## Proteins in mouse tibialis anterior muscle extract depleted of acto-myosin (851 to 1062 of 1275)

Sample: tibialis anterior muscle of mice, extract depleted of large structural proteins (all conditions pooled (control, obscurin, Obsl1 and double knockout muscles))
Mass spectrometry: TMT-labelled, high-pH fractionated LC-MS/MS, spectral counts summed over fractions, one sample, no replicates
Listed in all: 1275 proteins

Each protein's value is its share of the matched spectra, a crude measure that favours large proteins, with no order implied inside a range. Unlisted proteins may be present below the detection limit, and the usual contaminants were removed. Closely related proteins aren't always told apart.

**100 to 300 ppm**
gene or accession	protein
gi|1031698715	cytochrome b-c1 complex subunit 8
gi|1039729515	heterogeneous nuclear ribonucleoprotein U isoform X1
gi|1039729535	myosin-binding protein H isoform X2
gi|1039742895	LOW QUALITY PROTEIN: protein AHNAK2
gi|1039750401	sarcalumenin isoform X4
gi|1039753346	large proline-rich protein BAG6 isoform X1
gi|1039766587	ERI1 exoribonuclease 3 isoform X5
gi|1039766640	guanine nucleotide-binding protein G(I)/G(S)/G(T) subunit beta-1 isoform X1
gi|1039772453	protein transport protein Sec31A isoform X7
gi|1039774200	macrophage-capping protein isoform X1
gi|1039793691	golgin subfamily A member 4 isoform X2
gi|1039794749	E3 ubiquitin-protein ligase RNF123 isoform X3
gi|10946678	developmentally-regulated GTP-binding protein 2
gi|10946854	ribose-phosphate pyrophosphokinase 1
gi|110625624	T-complex protein 1 subunit alpha isoform 1
gi|113461980	39S ribosomal protein L41, mitochondrial precursor
gi|114145505	heat shock protein 105 kDa
gi|114326546	phosphoglycerate mutase 1
gi|118026925	solute carrier family 2, facilitated glucose transporter member 4
gi|118344452	signal recognition particle subunit SRP72
gi|119392105	arsenite methyltransferase
gi|121949765	lamina-associated polypeptide 2 isoform epsilon
gi|124107596	5'-AMP-activated protein kinase subunit gamma-1
gi|124487358	uncharacterized protein LOC75471
gi|126032329	elongation factor 1-alpha 1
gi|12963603	NADH dehydrogenase [ubiquinone] 1 alpha subcomplex assembly factor 3
gi|12963675	OCIA domain-containing protein 1 isoform 1
gi|12963791	retinol dehydrogenase 14
gi|13195646	cysteine-rich protein 2
gi|13384904	28S ribosomal protein S22, mitochondrial
gi|13385312	perilipin-3
gi|13385518	ADP-ribosylation factor-like protein 8B
gi|13385624	eukaryotic translation initiation factor 2 subunit 1
gi|13385652	40S ribosomal protein S20
gi|13386092	density-regulated protein
gi|13430890	histone H1.4
gi|145966911	transmembrane emp24 domain-containing protein 9 precursor
gi|147903587	uncharacterized family 31 glucosidase KIAA1161
gi|148539988	paraplegin
gi|156713423	26S proteasome non-ATPase regulatory subunit 8
gi|160333304	apolipoprotein A-I preproprotein
gi|161016793	probable ATP-dependent RNA helicase DDX6
gi|161086896	voltage-dependent calcium channel subunit alpha-2/delta-1 isoform a preproprotein
gi|162138894	phenylalanine--tRNA ligase alpha subunit
gi|163954953	E3 ubiquitin-protein ligase ARIH1
gi|164663791	protein kinase C alpha type
gi|16716467	sialic acid synthase
gi|16716499	sideroflexin-3 isoform 1
gi|170650659	tubulin-folding cofactor B
gi|18017605	ubiquitin-conjugating enzyme E2 N
gi|18079341	eukaryotic translation initiation factor 3 subunit H
gi|18875380	ras-related C3 botulinum toxin substrate 3 precursor
gi|189409145	histone-arginine methyltransferase CARM1 isoform 2
gi|190610029	myocilin precursor
gi|194394227	protein TBRG4
gi|19527256	ATP-dependent RNA helicase DDX1
gi|19527378	transmembrane protein 109 precursor
gi|205361112	dnaJ homolog subfamily A member 3, mitochondrial isoform 1
gi|21312062	transmembrane emp24 domain-containing protein 10 precursor
gi|21313162	ras-related protein Rab-1B
gi|21313468	elongation factor Ts, mitochondrial precursor
gi|213512915	ubiquinol-cytochrome-c reductase complex assembly factor 1
gi|21426821	40S ribosomal protein S28
gi|21450263	mitochondrial antiviral-signaling protein isoform 1
gi|21489937	lanC-like protein 1
gi|21687250	GPI-linked NAD(P)(+)--arginine ADP-ribosyltransferase 1 precursor
gi|21703842	tRNA-splicing ligase RtcB homolog
gi|21704050	spermine oxidase isoform b
gi|21704148	MOB kinase activator 1A
gi|219842353	protein argonaute-2
gi|22094075	ADP/ATP translocase 2
gi|226423941	serine/threonine-protein kinase SBK2
gi|226874906	14-3-3 protein epsilon
gi|226958653	60S ribosomal protein L19 isoform 1
gi|239985513	ATPase family AAA domain-containing protein 3
gi|244790045	sulfide:quinone oxidoreductase, mitochondrial
gi|244791124	dipeptidyl peptidase 3
gi|253683456	choline-phosphate cytidylyltransferase A
gi|254281222	serine protease HTRA2, mitochondrial
gi|255522931	NLR family member X1
gi|257467604	glycerol-3-phosphate dehydrogenase 1-like protein
gi|258645102	mitogen-activated protein kinase kinase kinase MLT isoform 3
gi|259155336	cTAGE family member 5 isoform 2
gi|268838020	methylthioribose-1-phosphate isomerase
gi|269784762	carbonyl reductase family member 4
gi|27229101	redox-regulatory protein FAM213A
gi|27369748	succinate-semialdehyde dehydrogenase, mitochondrial precursor
gi|27552760	mitochondrial import receptor subunit TOM70
gi|27754103	26S protease regulatory subunit 10B
gi|28077051	neurolysin, mitochondrial precursor
gi|285402638	ribonuclease inhibitor isoform a
gi|29611659	synaptopodin 2-like protein isoform 2
gi|298286543	28S ribosomal protein S36, mitochondrial isoform 2
gi|304555605	immunoglobulin-binding protein 1
gi|30519896	protein ABHD16A
gi|30519931	receptor expression-enhancing protein 1
gi|30578432	NAD-dependent protein deacylase sirtuin-5, mitochondrial
gi|31559926	zinc-binding alcohol dehydrogenase domain-containing protein 2
gi|31560267	dual specificity mitogen-activated protein kinase kinase 2
gi|31560517	60S ribosomal protein L27a
gi|31560686	heat shock-related 70 kDa protein 2
gi|31980842	ethanolamine-phosphate cytidylyltransferase
gi|31980922	elongation factor 1-beta
gi|31981027	proteasomal ubiquitin receptor ADRM1
gi|31981400	phenylalanine--tRNA ligase beta subunit
gi|33504483	40S ribosomal protein S9
gi|33859532	dystroglycan preproprotein
gi|342672105	dynein heavy chain 5, axonemal
gi|34303979	serum paraoxonase/arylesterase 2
gi|34328108	collagen alpha-1(I) chain preproprotein
gi|34328278	vesicular integral-membrane protein VIP36 precursor
gi|34538599	NADH dehydrogenase subunit 2 (mitochondrion)
gi|345842337	obscurin isoform 2
gi|359385696	14-3-3 protein zeta/delta isoform 1
gi|38371755	N(G),N(G)-dimethylarginine dimethylaminohydrolase 1
gi|451172066	alpha-2-HS-glycoprotein isoform 3 precursor
gi|459683845	60S ribosomal protein L22 isoform b
gi|50363232	nestin
gi|530537251	26S proteasome non-ATPase regulatory subunit 4 isoform 1
gi|56699423	E3 ubiquitin-protein ligase NEDD4
gi|56711244	NADH dehydrogenase [ubiquinone] iron-sulfur protein 6, mitochondrial precursor
gi|568905274	acyl-protein thioesterase 1 isoform X2
gi|568934392	TBC1 domain family member 1 isoform X2
gi|568936361	39S ribosomal protein L1, mitochondrial isoform X1
gi|568959019	glucosidase 2 subunit beta isoform X1
gi|568961543	proteasome subunit alpha type-4 isoform X1
gi|568971820	immunity-related GTPase family M protein 1 isoform X1
gi|568971895	LIM and SH3 domain protein 1 isoform X1
gi|568974220	ras GTPase-activating protein-binding protein 1 isoform X1
gi|568979082	protein phosphatase 1A isoform X1
gi|568994810	F-box only protein 40 isoform X1
gi|58037109	NADH dehydrogenase [ubiquinone] 1 beta subcomplex subunit 10
gi|63999380	alpha-2-macroglobulin receptor-associated protein precursor
gi|6678087	alpha-1-antitrypsin 1-5 precursor
gi|6678137	signal recognition particle receptor subunit beta
gi|6680047	receptor of activated protein C kinase 1
gi|6680852	caveolin-3
gi|675294839	phosphatidylinositol transfer protein beta isoform isoform 1
gi|6753198	BCL2/adenovirus E1B 19 kDa protein-interacting protein 3
gi|6753882	peptidyl-prolyl cis-trans isomerase FKBP4
gi|6753912	ferritin heavy chain
gi|6753960	guanine deaminase
gi|6754090	glutathione S-transferase omega-1
gi|6755448	vesicle-trafficking protein SEC22b precursor
gi|74024924	sulfite oxidase, mitochondrial precursor
gi|755538942	unconventional myosin-XVIIIa isoform X2
gi|83715998	ATP synthase subunit e, mitochondrial
gi|8392847	alpha-centractin
gi|8394027	serine/threonine-protein phosphatase 2A 65 kDa regulatory subunit A alpha isoform
gi|8567326	S-adenosylmethionine decarboxylase proenzyme 1

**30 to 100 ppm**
id	description
gi|1039735273	exportin-1 isoform X2
gi|1039741609	extended synaptotagmin-2 isoform X1
gi|1039749702	myotubularin-related protein 5 isoform X1
gi|1039757030	carnosine synthase 1 isoform X1
gi|1039759542	phosphotriesterase-related protein isoform X1
gi|1039763543	calcium/calmodulin-dependent protein kinase type II subunit delta isoform X4
gi|1039777058	branched-chain-amino-acid aminotransferase, mitochondrial isoform X3
gi|1039792405	neuroplastin isoform X2
gi|11038664	ATP-binding cassette sub-family C member 9 isoform b
gi|113680348	fascin
gi|117553604	carboxylesterase 1D precursor
gi|124286826	eukaryotic peptide chain release factor subunit 1
gi|124487209	MAM domain-containing glycosylphosphatidylinositol anchor protein 1 precursor
gi|124517663	annexin A1
gi|13384718	ubiquitin-conjugating enzyme E2 D3
gi|13385374	ras-related protein Rab-5A
gi|134053905	26S proteasome non-ATPase regulatory subunit 11
gi|13443008	serine hydrolase-like protein
gi|150378487	adenylate cyclase type 9 isoform 1
gi|158937300	translocation protein SEC63 homolog
gi|158966704	40S ribosomal protein S16
gi|160298213	glutathione reductase, mitochondrial precursor
gi|161353502	serpin H1 precursor
gi|164518942	dolichyl-diphosphooligosaccharide--protein glycosyltransferase subunit DAD1
gi|164698479	septin-9 isoform a
gi|16716589	60S ribosomal protein L31
gi|168823441	calcium uniporter protein, mitochondrial precursor
gi|188035915	alpha-aminoadipic semialdehyde dehydrogenase isoform b
gi|19527388	ubiquitin thioesterase OTUB1
gi|21312430	uncharacterized aarF domain-containing protein kinase 1 precursor
gi|21313396	cob(I)yrinic acid a,c-diamide adenosyltransferase, mitochondrial precursor
gi|21313668	adipocyte plasma membrane-associated protein
gi|21450213	alanyl-tRNA editing protein Aarsd1
gi|21704096	TAR DNA-binding protein 43 isoform 1
gi|22203755	eukaryotic translation initiation factor 3 subunit C
gi|228480251	septin-2 isoform a
gi|229608928	Golgi resident protein GCP60
gi|25014095	poly
gi|27734174	fat storage-inducing transmembrane protein 2
gi|27753998	ADP-ribose pyrophosphatase, mitochondrial
gi|28827824	ER membrane protein complex subunit 3
gi|295424137	COP9 signalosome complex subunit 1 isoform 1
gi|295789038	mth938 domain-containing protein isoform 1
gi|30520239	neutral cholesterol ester hydrolase 1
gi|30841008	ras-related protein Rab-18 isoform 2 precursor
gi|34538603	ATP synthase F0 subunit 6 (mitochondrion)
gi|34538605	NADH dehydrogenase subunit 3 (mitochondrion)
gi|356582423	nucleophosmin isoform 2
gi|568950028	syntaxin-4 isoform X1
gi|568971472	probable ATP-dependent RNA helicase DDX5 isoform X1
gi|568972110	glycylpeptide N-tetradecanoyltransferase 1 isoform X1
gi|569003429	transcriptional activator protein Pur-alpha isoform X1
gi|569007354	vacuolar protein sorting-associated protein 13A isoform X2
gi|61651673	dolichyl-diphosphooligosaccharide--protein glycosyltransferase subunit STT3B
gi|6680598	importin subunit alpha-3
gi|6680991	cytochrome c oxidase subunit 7C, mitochondrial precursor
gi|6753086	DNA-(apurinic or apyrimidinic site) lyase
gi|6753762	epoxide hydrolase 1 isoform 1 precursor
gi|6755698	surfeit locus protein 4
gi|755537649	platelet endothelial cell adhesion molecule isoform X2
gi|7710028	glypican-1 precursor
gi|9055370	eukaryotic translation initiation factor 3 subunit I